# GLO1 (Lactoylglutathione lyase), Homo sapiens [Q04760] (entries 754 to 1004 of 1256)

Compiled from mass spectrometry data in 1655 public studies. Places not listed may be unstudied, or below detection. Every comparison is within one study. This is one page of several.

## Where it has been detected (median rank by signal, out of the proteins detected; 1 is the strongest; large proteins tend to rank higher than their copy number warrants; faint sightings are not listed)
- Mono-Mac-6 cells  rank 1200 of 6000 (1 study)
- gastric tumor tissue  rank 610 of 1500 (1 study)
- B cells  rank 860 of 2900 (3 studies, 130 to 3200)
- RH36 cells  rank 1000 of 4300 (1 study)
- anus  rank 810 of 2600 (1 study)
- BPH1 cells  rank 640 of 1600 (1 study)
- esophagus  rank 850 of 2800 (6 studies, 480 to 1500)
- pericytes  rank 1300 of 6500 (1 study)
- ileum  rank 970 of 3500 (1 study)
- bronchial epithelial cells  rank 1100 of 4600 (2 studies, 560 to 1700)
- parietal cortex  rank 990 of 3700 (1 study)
- liver sinusoidal endothelial cells  rank 1400 of 6800 (1 study)
- tubulointerstitium  rank 590 of 1300 (1 study)
- sputum  rank 710 of 1800 (3 studies, 620 to 1100)
- occipital cortex  rank 1000 of 3800 (1 study)
- fibroblasts (Homo sapiens with Murine respirovirus)  rank 1400 of 7300 (1 study)
- amniotic fluid cells  rank 800 of 2200 (2 studies, 770 to 820)
- CHLA-266 cells  rank 890 of 2700 (1 study)
- left atrial appendage  rank 800 of 2200 (1 study)
- leukocytes  rank 510 of 880 (1 study)
- blood neutrophils  rank 1100 of 3800 (9 studies, middle half 720 to 1400)
- aqueous humor  rank 670 of 1500 (2 studies, 630 to 710)
- placenta  rank 690 of 1600 (3 studies, 220 to 930)
- lymph node  rank 780 of 2000 (1 study)
- MCF7 and T47D cells  rank 1500 of 7400 (1 study)
- sural nerve  rank 530 of 920 (1 study)
- paraganglioma  rank 1000 of 3500 (1 study)
- iPSC-derived cortical neurons  rank 1300 of 5500 (2 studies, 240 to 2400)
- cardiac fibroblasts  rank 1000 of 3200 (2 studies, 370 to 1600)
- acute myeloid leukemia cells  rank 1200 of 4300 (1 study)
- TT cells  rank 1600 of 8100 (1 study)
- prefrontal cortex  rank 720 of 1600 (3 studies, 160 to 1200)
- carotid artery  rank 830 of 2200 (1 study)
- terminal ileum  rank 700 of 1500 (1 study)
- A549 cells (Homo sapiens with Simian adenovirus Y25 with Severe acute respiratory syndrome coronavirus 2)  rank 1400 of 6400 (1 study)
- trophectoderm-like cells  rank 1700 of 8600 (1 study)
- lymphoblastoid cells  rank 1100 of 3600 (2 studies, 610 to 1600)
- A549-hACE2 cells  rank 1500 of 6700 (1 study)
- liver microtissues  rank 660 of 1300 (1 study)
- osteosarcoma cells  rank 1500 of 7100 (1 study)
- cultured breast cell line  rank 1500 of 6900 (1 study)
- adrenal medulla  rank 900 of 2400 (1 study)
- HaCaT cells (Homo sapiens with Human alphaherpesvirus 1)  rank 1400 of 5800 (1 study)
- metastatic pancreatic ductal adenocarcinoma tumor  rank 1500 of 7000 (1 study)
- urine  rank 870 of 2200 (5 studies, 690 to 1400)
- monocytes (Homo sapiens with Zika virus)  rank 980 of 2800 (1 study)
- monocyte-derived dendritic cells  rank 850 of 2100 (1 study)
- CD4+ CAR-T cells  rank 1300 of 5100 (1 study)
- HFF-1 cells (Homo sapiens with Human betaherpesvirus 5)  rank 1300 of 5100 (1 study)
- NBL-S cells  rank 1200 of 3900 (1 study)
- A549-hACE2 cells (Homo sapiens with Severe acute respiratory syndrome coronavirus 2)  rank 1500 of 6700 (1 study)
- monocytes  rank 1000 of 3000 (3 studies, 730 to 1600)
- fibroblastic foci  rank 840 of 2000 (2 studies, 740 to 950)
- iris  rank 1000 of 2800 (1 study)
- A549 cells (Homo sapiens with Human adenovirus C serotype 5)  rank 1400 of 5600 (1 study)
- pancreatic tumor stroma  rank 830 of 1900 (1 study)
- exocrine pancreas parenchyma  rank 940 of 2500 (1 study)
- appendix  rank 860 of 2000 (1 study)
- honeycomb cyst airway  rank 1100 of 3500 (1 study)
- lung alveoli  rank 790 of 1700 (1 study)
- low-density neutrophils  rank 1100 of 3200 (1 study)
- mature scar  rank 730 of 1400 (1 study)
- KM12C cells  rank 1600 of 6800 (1 study)
- bone marrow stromal stem cells  rank 1200 of 3700 (1 study)
- pancreatic ductal adenocarcinoma cells  rank 740 of 1400 (1 study)
- astrocytes (Homo sapiens with Human immunodeficiency virus 1 with Severe acute respiratory syndrome coronavirus 2)  rank 1500 of 5600 (1 study)
- middle temporal gyrus  rank 1100 of 3200 (1 study)
- SiHa cells  rank 740 of 1400 (1 study)
- mammary epithelial and breast cancer cell lines  rank 1300 of 4300 (1 study)
- sensorimotor cortex  rank 1100 of 3200 (1 study)
- SU.86.86 cells  rank 1800 of 7900 (1 study)
- BT-549 cells  rank 1600 of 5900 (4 studies, 500 to 2000)
- upper respiratory tract swabs (Homo sapiens with Severe acute respiratory syndrome coronavirus 2)  rank 700 of 1200 (1 study)
- lymph node perfusate  rank 800 of 1500 (1 study)
- hTERT-BJ-5ta fibroblasts  rank 1000 of 2300 (1 study)
- urothelial tumor cells  rank 1300 of 3700 (1 study)
- HSC-6 cells  rank 1200 of 3200 (1 study)
- SiHa cells (Homo sapiens with Human papillomavirus type 16)  rank 1300 of 3900 (1 study)
- bile duct  rank 1100 of 2800 (2 studies, 580 to 1600)
- SCC-25 cells  rank 1200 of 3300 (1 study)
- proximal colon  rank 840 of 1600 (1 study)
- neutrophils  rank 1200 of 2900 (5 studies, 280 to 2000)
- NCI-H838 cells  rank 1200 of 3100 (1 study)
- kidney tubules  rank 1500 of 5000 (1 study)
- KM12 cells  rank 1600 of 5500 (2 studies, 940 to 2200)
- breast cell lines  rank 1100 of 2300 (1 study)
- distal colon  rank 870 of 1600 (1 study)
- small airway  rank 1100 of 2600 (1 study)
- pancreatic tumor epithelium  rank 1200 of 3200 (1 study)
- RD cells (Homo sapiens with Enterovirus A71)  rank 1100 of 2600 (1 study)
- midbrain organoids  rank 1500 of 4400 (2 studies, 710 to 2200)
- glioblastoma primary cells  rank 1300 of 3200 (1 study)
- H226 cells  rank 1300 of 3100 (1 study)
- tumor  rank 1800 of 6200 (1 study)
- RC-K8 cells  rank 2000 of 7800 (1 study)
- pancreatic stroma  rank 1000 of 2000 (1 study)
- Ishikawa cells  rank 1700 of 5400 (2 studies, 430 to 2900)
- craniopharyngioma  rank 1400 of 3600 (1 study)
- 1BR3-hTERT cells  rank 2100 of 7400 (1 study)
- Hs 578T cells  rank 1800 of 5600 (2 studies, 1500 to 2100)
- Huh7 cells (Homo sapiens with MERS coronavirus)  rank 2000 of 6900 (1 study)
- HCCLM3 cells  rank 1900 of 5800 (1 study)
- hippocampal graft (Homo sapiens with Mus musculus)  rank 2100 of 7600 (1 study)
- testis  rank 1600 of 3900 (2 studies, 1300 to 1900)
- LM2 cells  rank 2200 of 7400 (1 study)
- pleura  rank 1900 of 5500 (1 study)
- CHME3 cells  rank 1600 of 3800 (1 study)
- fibroblasts (Homo sapiens with Human betaherpesvirus 5)  rank 2200 of 6900 (1 study)
- stem cell-derived cerebral organoids  rank 2000 of 5600 (1 study)
- outer annulus fibrosus  rank 1000 of 1500 (1 study)
- urothelial tumoroids  rank 1700 of 3800 (1 study)
- macrophages  rank 1700 of 3600 (2 studies, 1200 to 2100)
- epithelium overlying fibroblastic foci  rank 1400 of 2500 (1 study)
- JJN-3 cells  rank 2600 of 8400 (1 study)
- temporal cortex  rank 2000 of 4800 (2 studies, 1500 to 2600)
- metastatic tumor  rank 1400 of 2100 (1 study)
- HFE145 cells  rank 1500 of 2400 (1 study)
- NCI-H929 cells  rank 2900 of 8500 (1 study)
- SCC13 cells  rank 2100 of 4400 (1 study)
- SW1710 cells  rank 1600 of 2500 (1 study)
- AML blasts  rank 2400 of 5800 (2 studies, 1100 to 3700)
- AsPC-1 cells  rank 2000 of 4000 (3 studies, 620 to 2200)
- D283 Med cells  rank 3300 of 9600 (1 study)
- prostate tumor orthograft (Homo sapiens with Mus musculus)  rank 1900 of 3000 (1 study)
- intermediate monocytes  rank 2200 of 4100 (1 study)
- K029A cells  rank 2800 of 6600 (1 study)
- hepatic stellate cells  rank 2800 of 6400 (1 study)
- C-28/I2 cells  rank 2200 of 3800 (1 study)
- giant cell tumor of bone cells  rank 3000 of 7000 (1 study)
- intracellular in epithelial cells (Pseudomonas aeruginosa with Homo sapiens)  rank 2300 of 4200 (1 study)
- 451Lu cells  rank 2300 of 4000 (1 study)
- TIG-3 cells  rank 3100 of 6700 (1 study)
- KM12L4a cells  rank 2900 of 5600 (1 study)
- hematopoietic stem cells  rank 2300 of 3500 (1 study)
- HFF cells infected with parasites (Toxoplasma gondii with Homo sapiens)  rank 2500 of 4000 (1 study)
- N/TERT-1 keratinocytes  rank 3300 of 6900 (1 study)
- osteoblasts  rank 3700 of 7100 (1 study)
- proximal tubular epithelial cells  rank 3900 of 6400 (1 study)

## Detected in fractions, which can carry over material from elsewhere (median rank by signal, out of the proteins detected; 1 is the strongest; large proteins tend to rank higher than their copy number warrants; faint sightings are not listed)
- U937 cells, culture medium  rank 21 of 2100 (1 study)
- 3D bone model, culture medium  rank 31 of 2300 (1 study)
- seminal plasma, extracellular vesicles  rank 41 of 2200 (1 study)
- HEK293F cells, cytosol  rank 54 of 2900 (1 study)
- HEK293 cells, cytosol  rank 60 of 3500 (1 study)
- HEK293 cells, soluble fraction  rank 82 of 4300 (1 study)
- retina, lysis buffer extract  rank 86 of 4400 (1 study)
- MCF-7 cells, culture medium  rank 45 of 580 (1 study)
- MIA PaCa-2 cells, soluble fraction  rank 89 of 2000 (1 study)
- MDA-MB-231 cells, cytosol  rank 140 of 4200 (1 study)
- IMR-90 cells, soluble fraction  rank 200 of 7100 (1 study)
- U937-derived macrophages, culture medium  rank 33 of 180 (1 study)
- COLO 205 cells, culture medium  rank 120 of 2200 (1 study)
- Caco-2 cells, culture medium  rank 120 of 2100 (2 studies, 72 to 160)
- MIA PaCa-2 cells, culture medium  rank 130 of 2500 (3 studies, 120 to 310)
- HEK293F cells, cytoplasm  rank 200 of 5700 (1 study)
- LoVo cells, culture medium  rank 130 of 2100 (1 study)
- HepaRG cells, culture medium  rank 70 of 640 (1 study)
- HCT116 cells, culture medium  rank 140 of 2400 (2 studies, 86 to 190)
- retina, RIPA buffer extract  rank 200 of 4600 (1 study)
- LAPC-4 cells, extracellular vesicles  rank 220 of 5600 (1 study)
- LS1034 cells, culture medium  rank 220 of 5700 (1 study)
- blood, depleted of abundant proteins  rank 99 of 1100 (1 study)
- glioblastoma cells, culture medium  rank 150 of 2300 (2 studies, 110 to 190)
- frontal cortex, aggregate-depleted supernatant  rank 130 of 1500 (1 study)
- lung, soluble fraction  rank 160 of 2300 (1 study)
- pancreatic ductal adenocarcinoma cells, secretome  rank 180 of 3100 (1 study)
- breast cancer cell lines, culture medium  rank 130 of 1500 (1 study)
- hippocampus, lysis buffer extract  rank 230 of 4300 (1 study)
- BxPC-3 cells, culture medium  rank 180 of 2600 (1 study)
- BJAB cells, cell surface  rank 110 of 940 (1 study)
- brain microvascular endothelial cells, culture medium  rank 160 of 1700 (1 study)
- fetal cortex cerebroids, cellular CHAPS-soluble fraction  rank 200 of 2700 (1 study)
- SW480 cells, culture medium  rank 240 of 3700 (2 studies, 180 to 290)
- tumoroids, culture medium  rank 110 of 760 (1 study)
- engineered vascular tissue, soluble extract  rank 360 of 8100 (1 study)
- HS-5 cells, culture medium  rank 180 of 1900 (1 study)
- THP-1 macrophages, culture medium  rank 140 of 1200 (3 studies, 88 to 200)
- bronchial epithelial cells, mucus  rank 290 of 4000 (1 study)
- HD-MB03 cells, nucleus  rank 220 of 2200 (1 study)
- WI-26 fibroblasts, culture medium  rank 210 of 2000 (1 study)
- MCF-7 cells, extracellular vesicles  rank 170 of 1200 (2 studies, 55 to 280)
- HUVEC, extracellular vesicles (Homo sapiens with Zika virus)  rank 130 of 660 (1 study)
- H522 cells, culture medium  rank 180 of 1300 (1 study)
- HEK293 cells, culture medium  rank 220 of 1900 (2 studies, 150 to 280)
- PC-3 cells, extracellular vesicles  rank 300 of 3600 (1 study)
- endometrial stromal cells, culture medium  rank 130 of 620 (1 study)
- RKO cells, culture medium  rank 240 of 2200 (1 study)
- colorectal cancer organoids, culture medium  rank 330 of 3700 (1 study)
- MDA-MB-231 cells, sheddome supernatant  rank 250 of 2100 (1 study)
- Man-13 embryonic stem cells, culture medium  rank 260 of 2300 (1 study)
- fibroblasts, cytosol  rank 430 of 6100 (1 study)
- apoptotic bodies, extracellular vesicles  rank 260 of 2200 (1 study)
- nasal epithelial cells, mucus  rank 350 of 4000 (1 study)
- engineered vascular tissue, ECM-enriched extract (guanidine)  rank 490 of 7800 (1 study)
- MDA-MB-231 cells, extracellular vesicles  rank 250 of 2000 (3 studies, 210 to 260)
- HT-29 cells, culture medium  rank 260 of 2200 (1 study)
- dental pulp stem cells, culture medium  rank 270 of 2300 (1 study)
- neuroblastoma tumoroids, culture medium  rank 200 of 1200 (1 study)
- iPSC-derived astrocytes, extracellular vesicles (Homo sapiens with JC polyomavirus)  rank 350 of 3600 (1 study)
- MEG-01 cells, secretome  rank 290 of 2300 (1 study)
- HaCaT cells, culture medium  rank 150 of 660 (1 study)
- iPSC-derived astrocytes, extracellular vesicles  rank 360 of 3600 (1 study)
- fibroblasts, cytosol (Homo sapiens with Murine respirovirus)  rank 460 of 5900 (1 study)
- frontal cortex, sarkosyl-insoluble fraction  rank 160 of 720 (1 study)
- bone marrow mesenchymal stromal cells, culture medium  rank 270 of 1900 (1 study)
- PANC-1 cells, culture medium  rank 300 of 2200 (2 studies, 210 to 380)
- MDA-MB-231 cells, cell surface  rank 130 of 450 (1 study)
- fibroblasts, culture medium  rank 230 of 1300 (1 study)
- spinal cord, synaptoneurosomes  rank 480 of 5500 (1 study)
- keratinocytes, culture medium  rank 260 of 1600 (1 study)
- HEK293T cells, microsomes  rank 520 of 6400 (1 study)
- HUVEC, culture medium  rank 360 of 3100 (1 study)
- myotubes, culture medium  rank 330 of 2500 (1 study)
- liver, S9 fraction  rank 190 of 850 (1 study)
- Expi293F cells, extracellular vesicles  rank 360 of 2900 (1 study)
- angular gyrus, sarkosyl-insoluble fraction  rank 600 of 7500 (1 study)
- stem cells from human exfoliated deciduous teeth, culture medium  rank 330 of 2100 (1 study)
- cingulate gyrus, sarkosyl-insoluble fraction  rank 240 of 1100 (1 study)
- LN-308 cells, culture medium  rank 240 of 1100 (1 study)
- white matter, extracellular vesicles  rank 450 of 3500 (1 study)
- OVCAR-8 cells, cell surface  rank 280 of 1300 (1 study)
- iPSC-derived motor neurons, synaptosomes  rank 440 of 3300 (1 study)
- iPSC-derived astrocytes, culture medium  rank 430 of 3100 (1 study)
- primary hepatocytes, culture medium  rank 230 of 870 (1 study)
- HEK293T cells, REEP5-positive ER membrane vesicles  rank 470 of 3700 (1 study)
- HEK293T cells, extracellular vesicles  rank 500 of 4200 (1 study)
- HNSCC cell lines, culture medium  rank 420 of 3000 (1 study)
- blood plasma, extracellular vesicles  rank 240 of 930 (1 study)
- C-33 A cells, cytoplasm  rank 380 of 2300 (1 study)
- foreskin fibroblasts, cytoplasm  rank 610 of 5900 (1 study)
- HepG2 cells, culture medium  rank 280 of 1100 (1 study)
- hippocampus, RIPA buffer extract  rank 530 of 4200 (1 study)
- LNCaP cells, extracellular vesicles  rank 510 of 3800 (1 study)
- lung cancer cell lines, culture medium  rank 530 of 4100 (1 study)
- MDA-MB-231 cells, culture medium  rank 430 of 2700 (3 studies, 250 to 460)
- induced pluripotent stem cells, culture medium  rank 330 of 1600 (1 study)
- SUIT-2 cells, culture medium  rank 370 of 1900 (1 study)
- THP-1 cells, culture medium  rank 380 of 2000 (1 study)
- pancreatic cancer cell lines, culture medium  rank 470 of 2900 (2 studies, 450 to 490)
- HEK293F cells, sucrose cushion pellet  rank 390 of 2000 (1 study)
- BEAS-2B cells, cytoplasm  rank 540 of 3800 (1 study)
- vascular smooth muscle cells, extracellular vesicles  rank 550 of 3900 (1 study)
- brain, total lysate  rank 300 of 1100 (1 study)
- H1703 cells, culture medium  rank 300 of 1100 (1 study)
- brain white matter, myelin  rank 620 of 4600 (1 study)
- HEK293 cells, nucleoplasm  rank 560 of 3700 (2 studies, 480 to 630)
- Jurkat cells, extracellular vesicles  rank 620 of 4600 (1 study)
- Brodmann area 39 cortex, sarkosyl-insoluble fraction  rank 330 of 1200 (1 study)
- HBEC34-KT cells, culture medium  rank 360 of 1400 (1 study)
- HEK293T cells, culture medium  rank 380 of 1600 (1 study)
- HEK293F cells, microsomes  rank 580 of 3500 (1 study)
- SiHa cells, cytoplasm  rank 450 of 2200 (1 study)